## Felis catus COX7A2, Cytochrome c oxidase subunit 7A2

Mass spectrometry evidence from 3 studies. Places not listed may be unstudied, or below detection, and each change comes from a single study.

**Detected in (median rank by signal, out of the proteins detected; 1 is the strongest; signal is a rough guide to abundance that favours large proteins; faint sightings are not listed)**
* oocytes	no. 260 of 3200 (1 study)
* heart	no. 170 of 530 (1 study)
* connective tissue	no. 750 of 1800 (1 study)
* skeletal muscle	no. 940 of 2100 (1 study)